## Protein AMBP (Ambp) in Mus musculus [Q07456]

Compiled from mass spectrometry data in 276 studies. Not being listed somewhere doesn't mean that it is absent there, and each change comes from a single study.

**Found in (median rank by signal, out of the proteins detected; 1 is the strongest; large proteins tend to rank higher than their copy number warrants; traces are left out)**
- urine; rank 20 of 420 (9 studies, middle half 18 to 28)
- blood plasma (Mus musculus with Candida albicans); rank 26 of 450 (1 study)
- ascites; rank 78 of 1500 (2 studies, 51 to 100)
- blood plasma; rank 58 of 450 (20 studies, middle half 44 to 69)
- amniotic fluid; rank 64 of 530 (1 study)
- synovial fluid; rank 130 of 2000 (1 study)
- blood serum; rank 55 of 350 (7 studies, 24 to 62)
- efferent mesenteric lymph; rank 57 of 350 (1 study)
- afferent mesenteric lymph; rank 57 of 330 (1 study)
- cerebrospinal fluid; rank 190 of 1100 (7 studies, 140 to 240)
- brain interstitial fluid; rank 220 of 510 (1 study)
- cecal contents (microbial community with Mus musculus); rank 430 of 1800 (1 study)
- cecal submucosal edema; rank 500 of 2100 (1 study)
- saliva; rank 620 of 2700 (1 study)
- neuroblastoma tumor; rank 1100 of 8200 (2 studies, 640 to 1500)
- adipose tissue; rank 980 of 6500 (1 study)
- subcutaneous white adipose tissue; rank 980 of 6100 (3 studies, 580 to 3500)
- bronchoalveolar lavage fluid; rank 550 of 1900 (2 studies, 59 to 1000)
- feces (microbial community with Mus musculus); rank 360 of 750 (1 study)
- thoracic aorta; rank 1400 of 7900 (1 study)
- seminal vesicle; rank 390 of 560 (1 study)
- pancreatic epithelial cells; rank 1300 of 5400 (1 study)
- epididymal white adipose tissue; rank 1200 of 4800 (5 studies, 1000 to 2900)
- tendon; rank 990 of 3000 (2 studies, 640 to 1300)
- aorta; rank 1200 of 4000 (2 studies, 850 to 1500)
- left atrium; rank 1400 of 5300 (2 studies, 1300 to 1600)
- right atrium; rank 1500 of 5500 (2 studies, 1400 to 1500)
- glomerulus; rank 1600 of 6300 (3 studies, 1500 to 4000)
- quadriceps muscle; rank 1400 of 4200 (2 studies, 800 to 2000)
- intestinal crypts; rank 1400 of 4100 (1 study)
- liver; rank 1600 of 4800 (81 studies, middle half 1200 to 1900)
- kidney (Mus musculus with Mouse kidney parvovirus); rank 1000 of 2100 (1 study)
- kidney; rank 1700 of 5100 (23 studies, middle half 1200 to 2300)
- left ventricle; rank 1600 of 4900 (4 studies, 1500 to 2400)
- gastrocnemius muscle; rank 1600 of 4700 (2 studies, 830 to 2400)
- lung; rank 1800 of 5700 (14 studies, middle half 1500 to 2100)
- brown adipose tissue; rank 1600 of 4700 (7 studies, 1300 to 2800)
- colon; rank 2300 of 8200 (4 studies, 1400 to 4700)
- ovary; rank 2100 of 6900 (2 studies, 1700 to 2500)
- hepatocytes; rank 1800 of 5300 (4 studies, 1100 to 2700)
- heart; rank 1700 of 4100 (23 studies, middle half 1000 to 2100)
- sciatic nerve; rank 2100 of 6400 (5 studies, 830 to 2700)
- primary hepatocytes; rank 1800 of 4900 (2 studies, 1500 to 2100)
- muscle-tendon junction; rank 1500 of 3400 (1 study)
- visceral adipose tissue; rank 2100 of 6300 (2 studies, 1700 to 2600)
- subcutaneous adipose tissue; rank 2100 of 6200 (2 studies, 1400 to 2800)
- soleus muscle; rank 1800 of 4500 (6 studies, 1000 to 2600)
- skeletal muscle; rank 1700 of 3700 (8 studies, middle half 1500 to 2100)
- skin; rank 1500 of 2700 (3 studies, 1500 to 2800)
- testis; rank 2600 of 8500 (4 studies, 880 to 4000)
- right ventricle; rank 2000 of 4900 (3 studies, 1700 to 2500)
- stomach; rank 2600 of 8000 (2 studies, 2200 to 3100)
- pancreatic ductal adenocarcinoma xenograft (Homo sapiens with Mus musculus); rank 1600 of 2800 (1 study)
- cardiac outflow tract; rank 2500 of 6200 (1 study)
- kidney tubules; rank 2400 of 6100 (2 studies, 2300 to 2600)
- diaphragm; rank 2600 of 6100 (1 study)
- intestine; rank 3000 of 7600 (3 studies, 1600 to 3000)
- spinal cord; rank 2500 of 5100 (2 studies, 1600 to 3300)
- rectus femoris muscle; rank 1800 of 2700 (1 study)
- jejunum; rank 3100 of 7600 (2 studies, 2100 to 4100)
- paw skin; rank 3000 of 6900 (2 studies, 2500 to 3600)
- submandibular gland; rank 2200 of 3600 (1 study)
- lung tumor; rank 2500 of 4400 (1 study)
- pancreatic islets; rank 3400 of 8400 (3 studies, 1300 to 4700)
- gonadal adipose tissue; rank 3000 of 6400 (1 study)
- heart left ventricle; rank 2700 of 5000 (3 studies, 1300 to 2800)
- spleen; rank 3600 of 8200 (6 studies, 2300 to 4000)
- pancreas; rank 3600 of 7400 (2 studies, 3400 to 3800)
- small intestine; rank 3400 of 6900 (1 study)
- mammary xenograft tumor (Homo sapiens with Mus musculus); rank 3800 of 8100 (1 study)
- intestinal epithelial cells; rank 4000 of 7300 (1 study)
- kidney glomerulus; rank 4500 of 8800 (1 study)
- blood myeloid cells; rank 3800 of 6000 (1 study)
- bone marrow; rank 4300 of 7600 (2 studies, 4000 to 4700)
- dorsal root ganglion; rank 4900 of 8800 (2 studies, 4600 to 5100)
- cerebral cortex; rank 4400 of 6800 (1 study)
- brain; rank 5300 of 9000 (2 studies, 3700 to 6800)
- thymus; rank 5100 of 7900 (2 studies, 4800 to 5500)
- embryo head; rank 5000 of 7400 (1 study)

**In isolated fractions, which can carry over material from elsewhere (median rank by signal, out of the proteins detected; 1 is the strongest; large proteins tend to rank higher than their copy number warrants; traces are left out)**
- blood serum, glycoprotein enrichment; rank 46 of 600 (1 study)
- blood serum, VLDL; rank 61 of 960 (1 study)
- blood plasma, depleted of abundant proteins; rank 34 of 180 (1 study)
- blood serum, depleted of abundant proteins; rank 93 of 740 (5 studies, 61 to 650)
- blood serum, LDL; rank 88 of 400 (1 study)
- blood plasma, extracellular vesicles; rank 180 of 1500 (3 studies, 21 to 310)
- liver, extracellular matrix; rank 260 of 2800 (1 study)
- blood serum, HDL; rank 140 of 610 (1 study)
- Engelbreth-Holm-Swarm sarcoma, extracellular matrix; rank 330 of 1600 (1 study)
- liver, cytoplasm; rank 1900 of 6600 (1 study)

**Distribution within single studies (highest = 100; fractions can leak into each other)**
- right atrium 100, left atrium 88, left ventricle 58, right ventricle 45
- tendon 100, skeletal muscle 30, muscle-tendon junction 16
- liver 100, kidney 88, brain 31
- skeletal muscle 100, heart 59, kidney 58, liver 51, down to bone marrow 23
- sciatic nerve 100, paw skin 65, dorsal root ganglion 42

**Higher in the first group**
- day 17 vs day 11 [amniotic fluid of mouse fetuses]: 5.2-fold (n=3)
- Candida albicans infection vs naive, in wild-type mice [blood plasma of C57BL/6J wild-type mice]: 4.2-fold (n=6)
- Candida albicans infection vs naive, in TCRα-deficient mice [blood plasma of TCRα-deficient mice]: 2.4-fold (n=6)
- yeast infection (72 h) vs naive, in wild-type mice [blood plasma of 8-week-old C57BL/6J wild-type mice]: 4.3-fold (n=6)
- yeast infection (72 h) vs naive, in TCRα-knockout mice [blood plasma of 8-week-old TCRα-knockout mice]: 2.4-fold (n=6)
- 5 days after Trypanosoma brucei brucei infection vs before infection, in haptoglobin-knockout mice [blood plasma of haptoglobin-knockout mice]: 1.9-fold (n=4)
- malaria-associated ARDS at 7 days post-infection vs uninfected control [serum of adult male DBA/2 mice]: 2.1-fold (n=4)
- malaria-associated ARDS at 9 days post-infection vs uninfected control [serum of adult male DBA/2 mice]: 2.7-fold (n=4)
- malaria-associated ARDS at 7 days post-infection vs uninfected control [DTT/ACN-treated serum of adult male DBA/2 mice]: 3.6-fold (n=4)
- malaria-associated ARDS at 9 days post-infection vs uninfected control [DTT/ACN-treated serum of adult male DBA/2 mice]: 2.5-fold (n=4); this study has 2 more such comparisons
- adenine-induced chronic kidney disease vs control diet, both vehicle-treated [blood serum of adult male C57BL/6JCrl mice]: 1.9-fold (n=5)
- H. pylori gavage (4 weeks) vs water gavage [serum of mice]: 1.9-fold (n=6)
- adenine-induced chronic kidney disease vs control diet, both vehicle-treated [tibial bone marrow of adult male C57BL/6JCrl mice]: 2.5-fold (n=5)
- adenine-induced chronic kidney disease vs control diet, both vehicle-treated [tibial cortical bone of adult male C57BL/6JCrl mice with bone marrow removed]: 1.9-fold (n=5)
- COX10 knockout vs wild type [gastrocnemius muscle of adult male mice]: 2.4-fold (n=3)
- aged (24 months) vs young (2 months) [decellularized extracellular matrix of heart tissue from mice]: 2.8-fold (n=3)
- high-fat diet-induced obesity vs chow-fed control [inguinal white adipose tissue of adult male C57BL/6J mice]: 1.6-fold (n=5)
- AEP knockout vs wild type [kidney lysosomal fractions of mice]: 2.6-fold (n=3)
- unilateral ureteral obstruction vs sham operation [kidney of adult mice]: 1.8-fold (n=5)
- sepsis-associated acute kidney injury vs sepsis without kidney injury, both 24 h after LPS [kidney of adult male C57BL/6 mice]: 1.7-fold (n=6)
- ischemia-reperfusion injury vs sham, both on control diet [kidney of male mice]: 4.2-fold (n=3)
- ischemia-reperfusion injury vs sham, both on methionine-deprived diet [kidney of male mice]: 2.5-fold (n=3)
- liver-specific Uox knockout vs control [kidney of mice with hepatocyte-specific Uox deletion and control mice]: 1.9-fold (n=6)
- old (20 months) vs young (3 months) [left ventricle of male C57BL/6J mice]: 1.7-fold (n=5)
- high-fat diet, L-NAME and chronic hypoxia vs standard chow diet [left ventricle of adult mice]: 1.7-fold (n=5)
- DEN-induced tumor vs saline-treated liver [mitochondria isolated from liver of adult C3H/HeJ mice]: 6.4-fold (n=8)
- DEN-induced tumor vs nontumor tissue of DEN-treated mice [mitochondria isolated from liver of adult C3H/HeJ mice]: 5.1-fold (n=9)
- Apc/Smad4 intestinal cancer cachexia vs wild-type littermates, males [liver of C57BL/6N-background mice]: 1.7-fold (n=2)
- SEKI melanoma xenograft cachexia vs tumour-free controls, females [liver of BALB/c nude mice]: 1.9-fold (n=2)
- SEKI melanoma xenograft cachexia vs tumour-free controls, males [liver of BALB/c nude mice]: 1.6-fold (n=2)
- CCl4 vs olive oil control [liver of male C57BL/6 mice]: 1.7-fold (n=3)
- MYC-driven hepatocellular carcinoma (MYC on) vs normal liver (MYC off) [liver of LAP-tTA/tetO-MYC mice]: 2.1-fold (n=9)
- hepatocyte Tsc1 knockout with RagA GTP vs wild type [livers of adult female mice after 24 h fasting]: 1.4-fold (n=4)
- advanced NASH (fibrotic) vs normal [liver of mice]: 1.8-fold (n=8)
- hepatocyte-specific Atg7 knockout vs control [cytoplasmic fraction of livers from 3-month-old C57BL/6 mice]: 1.7-fold
- C26 tumour-bearing cachexia vs PBS control, both vehicle-treated [liver of adult male CD2F1 mice]: 2.6-fold (n=4)
- long-acting glucagon analogue vs vehicle, wild type on high-fat diet [liver of mice]: 1.9-fold (n=4)
- bleomycin (21 days) vs PBS, in wild type [lung of adult C57BL/6J mice]: 1.9-fold (n=3)
- cerulein-induced acute pancreatitis vs sham [pancreas of mice]: 2.3-fold (n=6)
- old (20 months) vs young (3 months) [right atrium of male C57BL/6J mice]: 2.2-fold (n=5)
- Pkp2 conditional knockout vs control [right ventricle of mice]: 1.5-fold (n=5)
- old (20 months) vs young (3 months) [right ventricle of male C57BL/6J mice]: 2-fold (n=5)
- imiquimod with vehicle gel vs vehicle gel only [back skin of adult mice]: 2.1-fold (n=6)
- corneal abrasion (18 h) vs basal, in Pax6+/+ mice [tears of adult female mice]: quantified only in Female WT abraded (n=5)
- corneal abrasion (18 h) vs basal, in Pax6+/- mutant mice [tears of adult female mice]: quantified only in Female mutant abraded (n=5)
- Mov10l1 conditional knockout vs littermate control [testes of adult mice]: 2.1-fold (n=5)
- NHWD870 (4 mg/kg, 3 weeks) vs untreated [testis of six-week-old male C57 mice]: 1.8-fold (n=3)
- proximal tubule megalin deletion vs Cre-negative control, before cardiac arrest and CPR [24 h urine collections from adult LRP2(fl/fl);apoE-Cre mice]: 3.1-fold (n=2)
- old (20 months) vs young (3 months) [ventricular septum of male C57BL/6J mice]: 1.6-fold (n=5)

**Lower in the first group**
- DSS colitis day 80 vs healthy [decellularized extracellular matrix of colon from mice]: 4.1-fold (n=5)
- methionine-deprived diet vs control diet, both after ischemia-reperfusion injury [kidney of male mice]: 1.7-fold (n=3)
- NPLC0393 vs no NPLC0393, both with CCl4 [liver of male C57BL/6 mice]: 1.7-fold (n=3)
- 4 weeks vs 1 week of age [liver of C57BL/6J mice]: 1.7-fold (n=10)
- Adh5 knockout vs wild type, both bleomycin-treated [lung of adult C57BL/6J mice]: 1.7-fold (n=3)
- zileuton vs vehicle gel, both with imiquimod [back skin of adult mice]: 1.7-fold (n=6)
- cold (5 °C) vs thermoneutral (30 °C), 3 weeks [subcutaneous white adipose tissue of male C57BL/6J mice]: 1.8-fold (n=5)

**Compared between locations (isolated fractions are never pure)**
- kidney vs brain [Mus musculus]: 2.7-fold higher (n=2)
- kidney vs liver, ZT10 [Mus musculus nuclear extract]: 1.6-fold lower (n=3)
- liver vs brain [Mus musculus]: 3.1-fold higher (n=2)
- lung vs liver, ZT7 [Mus musculus nuclear extract]: 2.4-fold higher (n=3)
- right atrium vs right ventricle [heart tissue of mice]: 2.1-fold higher (n=3)
- tendon vs central muscle [soleus muscle of mice, dissected into parts]: 3.3-fold higher (n=4)
- tendon vs muscle-tendon junction [soleus muscle of mice, dissected into parts]: 5.8-fold higher (n=4)